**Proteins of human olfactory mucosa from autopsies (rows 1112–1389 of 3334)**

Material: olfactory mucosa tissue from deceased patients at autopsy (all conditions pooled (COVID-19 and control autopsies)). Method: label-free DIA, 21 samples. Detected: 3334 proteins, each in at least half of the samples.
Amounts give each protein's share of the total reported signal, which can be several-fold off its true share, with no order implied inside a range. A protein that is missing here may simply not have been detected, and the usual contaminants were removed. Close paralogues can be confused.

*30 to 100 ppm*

| symbol | protein |
| --- | --- |
| ABCA8 | ABC-type organic anion transporter ABCA8 |
| ABCE1 | ATP-binding cassette sub-family E member 1 |
| ACLY | ATP-citrate synthase |
| ACTL6A | Actin-like protein 6A |
| ACTR1A | Alpha-centractin |
| ADAM10 | Disintegrin and metalloproteinase domain-containing protein 10 |
| ADD1 | Alpha-adducin |
| ADD3 | Gamma-adducin |
| AHCYL1/AHCYL2 | S-adenosylhomocysteine hydrolase-like protein 1 |
| AIMP1 | Aminoacyl tRNA synthase complex-interacting multifunctional protein 1 |
| ALDH3B1 | Aldehyde dehydrogenase family 3 member B1 |
| ALDOC | Fructose-bisphosphate aldolase C |
| ALG5 | Dolichyl-phosphate beta-glucosyltransferase |
| ANP32E | Acidic leucine-rich nuclear phosphoprotein 32 family member E |
| AP1B1 | AP-1 complex subunit beta-1 |
| AP1G1 | AP-1 complex subunit gamma-1 |
| APEH | Acylamino-acid-releasing enzyme |
| API5 | Apoptosis inhibitor 5 |
| APOC1 | Apolipoprotein C-I |
| AQP5 | Aquaporin-5 |
| ASL | Argininosuccinate lyase |
| ATP5PD | ATP synthase peripheral stalk subunit d, mitochondrial |
| ATP6V1A | V-type proton ATPase catalytic subunit A |
| ATP6V1B1/ATP6V1B2 | V-type proton ATPase subunit B, kidney isoform |
| BANF1 | Barrier-to-autointegration factor |
| BAX | Apoptosis regulator BAX |
| BCLAF1 | Bcl-2-associated transcription factor 1 |
| BST1 | ADP-ribosyl cyclase/cyclic ADP-ribose hydrolase 2 |
| BST2 | Bone marrow stromal antigen 2 |
| BZW1 | eIF5-mimic protein 2 |
| C2 | Complement C2 |
| CA3 | Carbonic anhydrase 3 |
| CACYBP | Calcyclin-binding protein |
| CALU | Calumenin |
| CARS1 | Cysteine--tRNA ligase, cytoplasmic |
| CBX1 | Chromobox protein homolog 1 |
| CBX3 | Chromobox protein homolog 3 |
| CD55 | Complement decay-accelerating factor |
| CDH1 | Cadherin-1 |
| CDIPT | CDP-diacylglycerol--inositol 3-phosphatidyltransferase |
| CKMT1A | Creatine kinase U-type, mitochondrial |
| COX7A2 | Cytochrome c oxidase subunit 7A2, mitochondrial |
| CPNE1 | Copine-1 |
| CPS1 | Carbamoyl-phosphate synthase [ammonia], mitochondrial |
| CPSF6 | Cleavage and polyadenylation specificity factor subunit 6 |
| CPT1A | Carnitine O-palmitoyltransferase 1, liver isoform |
| CRYM | Ketimine reductase mu-crystallin |
| CST3 | Cystatin-C |
| CTNND1 | Catenin delta-1 |
| CYCS | Cytochrome c |
| CYFIP1 | Cytoplasmic FMR1-interacting protein 1 |
| CYRIB | CYFIP-related Rac1 interactor B |
| DAG1 | Dystroglycan 1 |
| DBNL | Drebrin-like protein |
| DDAH1 | N(G),N(G)-dimethylarginine dimethylaminohydrolase 1 |
| DDRGK1 | DDRGK domain-containing protein 1 |
| DDT | D-dopachrome decarboxylase |
| DDX17 | Probable ATP-dependent RNA helicase DDX17 |
| DKC1 | H/ACA ribonucleoprotein complex subunit DKC1 |
| DLAT | Dihydrolipoyllysine-residue acetyltransferase component of pyruvate dehydrogenase complex, mitochondrial |
| DNAJC8 | DnaJ homolog subfamily C member 8 |
| DNM2 | Dynamin-2 |
| DPM1 | Dolichol-phosphate mannosyltransferase subunit 1 |
| DRAP1 | Dr1-associated corepressor |
| DSG2 | Desmoglein-2 |
| EFTUD2 | 116 kDa U5 small nuclear ribonucleoprotein component |
| EHD1 | EH domain-containing protein 1 |
| EIF2B1 | Translation initiation factor eIF2B subunit alpha |
| EIF2S2 | Eukaryotic translation initiation factor 2 subunit 2 |
| EIF3C | Eukaryotic translation initiation factor 3 subunit C |
| EIF3L | Eukaryotic translation initiation factor 3 subunit L |
| EIF4E | Eukaryotic translation initiation factor 4E |
| EIF4H | Eukaryotic translation initiation factor 4H |
| ELAVL1 | ELAV-like protein 1 |
| ELN | Elastin |
| EMC1 | ER membrane protein complex subunit 1 |
| ENDOD1 | Endonuclease domain-containing 1 protein |
| ENOPH1 | Enolase-phosphatase E1 |
| ERP29 | Endoplasmic reticulum resident protein 29 |
| ESYT2 | Extended synaptotagmin-2 |
| ETF1 | Eukaryotic peptide chain release factor subunit 1 |
| FABP5 | Fatty acid-binding protein 5 |
| FARSB | Phenylalanine--tRNA ligase beta subunit |
| FBLN5 | Fibulin-5 |
| FCER1G | High affinity immunoglobulin epsilon receptor subunit gamma |
| FLOT2 | Flotillin-2 |
| FUBP1 | Far upstream element-binding protein 1 |
| FUS | RNA-binding protein FUS |
| GAA | Lysosomal alpha-glucosidase |
| GALK1 | Galactokinase |
| GBE1 | 1,4-alpha-glucan-branching enzyme |
| GCN1 | Stalled ribosome sensor GCN1 |
| GFPT1 | Glutamine--fructose-6-phosphate aminotransferase [isomerizing] 1 |
| GGCT | Gamma-glutamylcyclotransferase |
| GHITM | Growth hormone-inducible transmembrane protein |
| GJA1 | Gap junction alpha-1 protein |
| GMDS | GDP-mannose 4,6 dehydratase |
| GMPPA | Mannose-1-phosphate guanylyltransferase regulatory subunit alpha |
| GMPR2 | GMP reductase 2 |
| GNA11 | Guanine nucleotide-binding protein subunit alpha-11 |
| GNAQ | Guanine nucleotide-binding protein G(q) subunit alpha |
| GNPDA1 | Glucosamine-6-phosphate deaminase 1 |
| GPX4 | Phospholipid hydroperoxide glutathione peroxidase GPX4 |
| GRHPR | Glyoxylate reductase/hydroxypyruvate reductase |
| GSS | Glutathione synthetase |
| GUSB | Beta-glucuronidase |
| HBG1/HBG2 | Hemoglobin subunit gamma-1 |
| HEXB | Beta-hexosaminidase subunit beta |
| HIBADH | 3-hydroxyisobutyrate dehydrogenase, mitochondrial |
| HIBCH | 3-hydroxyisobutyryl-CoA hydrolase, mitochondrial |
| HINT1 | Adenosine 5'-monophosphoramidase HINT1 |
| HNRNPUL1 | Heterogeneous nuclear ribonucleoprotein U-like protein 1 |
| HPRT1 | Hypoxanthine-guanine phosphoribosyltransferase |
| HSPA2 | Heat shock-related 70 kDa protein 2 |
| HUWE1 | E3 ubiquitin-protein ligase HUWE1 |
| IARS1 | Isoleucine--tRNA ligase, cytoplasmic |
| IDH3B | Isocitrate dehydrogenase [NAD] subunit beta, mitochondrial |
| IFI16 | Gamma-interferon-inducible protein 16 |
| IFIT1 | Antiviral innate immune response effector IFIT1 |
| IGHV2-70D | Immunoglobulin heavy variable 2-70D |
| IGHV6-1 | Immunoglobulin heavy variable 6-1 |
| IGLV3-19 | Immunoglobulin lambda variable 3-19 |
| IGLV8-61 | Immunoglobulin lambda variable 8-61 |
| IMPDH2 | Inosine-5'-monophosphate dehydrogenase 2 |
| ISOC1 | Isochorismatase domain-containing protein 1 |
| ITGAV | Integrin alpha-V |
| ITGB2 | Integrin beta-2 |
| JUP | Junction plakoglobin |
| KANK2 | KN motif and ankyrin repeat domain-containing protein 2 |
| KDSR | 3-ketodihydrosphingosine reductase |
| KHDRBS1 | KH domain-containing, RNA-binding, signal transduction-associated protein 1 |
| KHSRP | Far upstream element-binding protein 2 |
| KIF13B | Kinesin-like protein KIF13B |
| KLKB1 | Plasma kallikrein |
| LANCL1 | Glutathione S-transferase LANCL1 |
| LEMD2 | LEM domain-containing protein 2 |
| LHPP | Phospholysine phosphohistidine inorganic pyrophosphate phosphatase |
| LPCAT3 | Lysophospholipid acyltransferase 5 |
| LSM8 | U6 snRNA-associated Sm-like protein LSm8 |
| LUC7L/LUC7L2 | Putative RNA-binding protein Luc7-like 1 |
| LYPLAL1 | Lysophospholipase-like protein 1 |
| MAP4 | Microtubule-associated protein 4 |
| MAPK3 | Mitogen-activated protein kinase 3 |
| MBOAT7 | Membrane-bound acylglycerophosphatidylinositol O-acyltransferase MBOAT7 |
| MCU | Calcium uniporter protein, mitochondrial |
| MESD | LRP chaperone MESD |
| MGST1 | Microsomal glutathione S-transferase 1 |
| MPO | Myeloperoxidase |
| MPZ | Myelin protein P0 |
| MTAP | S-methyl-5'-thioadenosine phosphorylase |
| MTCH2 | Mitochondrial carrier homolog 2 |
| MTHFD1 | C-1-tetrahydrofolate synthase, cytoplasmic |
| MTPN | Myotrophin |
| MUC1 | Mucin-1 |
| MYO1D | Unconventional myosin-Id |
| MYO6 | Unconventional myosin-VI |
| NAGK | N-acetyl-D-glucosamine kinase |
| NAP1L4 | Nucleosome assembly protein 1-like 4 |
| NCSTN | Nicastrin |
| NDUFA11 | NADH dehydrogenase [ubiquinone] 1 alpha subcomplex subunit 11 |
| NDUFB11 | NADH dehydrogenase [ubiquinone] 1 beta subcomplex subunit 11, mitochondrial |
| NDUFS1 | NADH-ubiquinone oxidoreductase 75 kDa subunit, mitochondrial |
| NDUFS3 | NADH dehydrogenase [ubiquinone] iron-sulfur protein 3, mitochondrial |
| NHERF1 | Na(+)/H(+) exchange regulatory cofactor NHE-RF1 |
| NHLRC2 | NHL repeat-containing protein 2 |
| NIBAN2 | Protein Niban 2 |
| NIPSNAP2 | Protein NipSnap homolog 2 |
| NIPSNAP3A | Protein NipSnap homolog 3A |
| NMNAT1 | Nicotinamide/nicotinic acid mononucleotide adenylyltransferase 1 |
| NOMO1 | BOS complex subunit NOMO1 |
| NOP58 | Nucleolar protein 58 |
| NPEPPS | Puromycin-sensitive aminopeptidase |
| NUDT5 | ADP-sugar pyrophosphatase |
| NUMA1 | Nuclear mitotic apparatus protein 1 |
| OXCT1 | Succinyl-CoA:3-ketoacid coenzyme A transferase 1, mitochondrial |
| PACSIN2 | Protein kinase C and casein kinase substrate in neurons protein 2 |
| PARVB/PARVA | Beta-parvin |
| PGLS | 6-phosphogluconolactonase |
| PLP1 | Myelin proteolipid protein |
| PLPP3 | Phospholipid phosphatase 3 |
| PNP | Purine nucleoside phosphorylase |
| PON1 | Serum paraoxonase/arylesterase 1 |
| PPA1 | Inorganic pyrophosphatase |
| PPP1CA | Serine/threonine-protein phosphatase PP1-alpha catalytic subunit |
| PPP1CC/PPP1CA/PPP1CB | Serine/threonine-protein phosphatase PP1-gamma catalytic subunit |
| PPP1R12A | Protein phosphatase 1 regulatory subunit 12A |
| PPP1R12B | Protein phosphatase 1 regulatory subunit 12B |
| PRCP | Lysosomal Pro-X carboxypeptidase |
| PREP | Prolyl endopeptidase |
| PRKAR2B | cAMP-dependent protein kinase type II-beta regulatory subunit |
| PRMT5 | Protein arginine N-methyltransferase 5 |
| PRXL2A | Peroxiredoxin-like 2A |
| PSMB2 | Proteasome subunit beta type-2 |
| PSMD12 | 26S proteasome non-ATPase regulatory subunit 12 |
| PSMD2 | 26S proteasome non-ATPase regulatory subunit 2 |
| PSMD5 | 26S proteasome non-ATPase regulatory subunit 5 |
| PSMD6 | 26S proteasome non-ATPase regulatory subunit 6 |
| PSMF1 | Proteasome inhibitor PI31 subunit |
| PTBP1 | Polypyrimidine tract-binding protein 1 |
| PTGDS | Prostaglandin-H2 D-isomerase |
| PTGIS | Prostacyclin synthase |
| PTPN11 | Tyrosine-protein phosphatase non-receptor type 11 |
| PTPRC | Receptor-type tyrosine-protein phosphatase C |
| PTX3 | Pentraxin-related protein PTX3 |
| PYGL | Glycogen phosphorylase, liver form |
| QARS1 | Glutamine--tRNA ligase |
| RAB21 | Ras-related protein Rab-21 |
| RAB8A | Ras-related protein Rab-8A |
| RAC2/RAC1 | Ras-related C3 botulinum toxin substrate 2 |
| RAD23A/RAD23B | UV excision repair protein RAD23 homolog A |
| RAD23B | UV excision repair protein RAD23 homolog B |
| RANBP1 | Ran-specific GTPase-activating protein |
| RARS1 | Arginine--tRNA ligase, cytoplasmic |
| RCN1 | Reticulocalbin-1 |
| RHOA | Transforming protein RhoA |
| RHOB | Rho-related GTP-binding protein RhoB |
| RPA1 | Replication protein A 70 kDa DNA-binding subunit |
| RPA2 | Replication protein A 32 kDa subunit |
| RPL9 | Large ribosomal subunit protein uL6 |
| RTN1 | Reticulon-1 |
| SAMM50 | Sorting and assembly machinery component 50 homolog |
| SAR1A/SAR1B | Small COPII coat GTPase SAR1A |
| SCRN1 | Secernin-1 |
| SEC14L2 | SEC14-like protein 2 |
| SEC23A | Protein transport protein Sec23A |
| SEC23B | Protein transport protein Sec23B |
| SEC24C | Protein transport protein Sec24C |
| SEPTIN8 | Septin-8 |
| SERPINH1 | Serpin H1 |
| SF3B1 | Splicing factor 3B subunit 1 |
| SF3B2 | Splicing factor 3B subunit 2 |
| SFN | 14-3-3 protein sigma |
| SHMT1 | Serine hydroxymethyltransferase, cytosolic |
| SHMT2 | Serine hydroxymethyltransferase, mitochondrial |
| SLC12A2 | Solute carrier family 12 member 2 |
| SLC35B2 | Adenosine 3'-phospho 5'-phosphosulfate transporter 1 |
| SMC1A | Structural maintenance of chromosomes protein 1A |
| SMC3 | Structural maintenance of chromosomes protein 3 |
| SNRNP200 | U5 small nuclear ribonucleoprotein 200 kDa helicase |
| SNRPB/SNRPN | Small nuclear ribonucleoprotein-associated proteins B and B' |
| SNTB2 | Beta-2-syntrophin |
| SNX1 | Sorting nexin-1 |
| SNX2 | Sorting nexin-2 |
| SNX6 | Sorting nexin-6 |
| SNX9 | Sorting nexin-9 |
| SPON1 | Spondin-1 |
| SPR | Sepiapterin reductase |
| SRP14 | Signal recognition particle 14 kDa protein |
| SRP9 | Signal recognition particle 9 kDa protein |
| SRSF9 | Serine/arginine-rich splicing factor 9 |
| STX4 | Syntaxin-4 |
| SUN1 | SUN domain-containing protein 1 |
| SUN2 | SUN domain-containing protein 2 |
| SYNGR1 | Synaptogyrin-1 |
| SYNPO2 | Synaptopodin-2 |
| TAP2 | Antigen peptide transporter 2 |
| TARDBP | TAR DNA-binding protein 43 |
| TBL2 | Transducin beta-like protein 2 |
| TFAM | Transcription factor A, mitochondrial |
| TGOLN2 | Trans-Golgi network integral membrane protein 2 |
| THRAP3 | Thyroid hormone receptor-associated protein 3 |
| TIMP1 | Metalloproteinase inhibitor 1 |
| TJP1 | Tight junction protein 1 |
| TMEM245 | Transmembrane protein 245 |
| TMEM63A | Mechanosensitive cation channel TMEM63A |
| TPP1 | Tripeptidyl-peptidase 1 |
| TPT1 | Translationally-controlled tumor protein |
| TST | Thiosulfate sulfurtransferase |
| UBA2 | SUMO-activating enzyme subunit 2 |
| UBE2L3 | Ubiquitin-conjugating enzyme E2 L3 |
| UGGT1 | UDP-glucose:glycoprotein glucosyltransferase 1 |
| USO1 | General vesicular transport factor p115 |
| VAPA | Vesicle-associated membrane protein-associated protein A |
| VARS1 | Valine--tRNA ligase |
| VWA1 | von Willebrand factor A domain-containing protein 1 |
| XPO1 | Exportin-1 |
| YBX1 | Y-box-binding protein 1 |
| ZNF207 | BUB3-interacting and GLEBS motif-containing protein ZNF207 |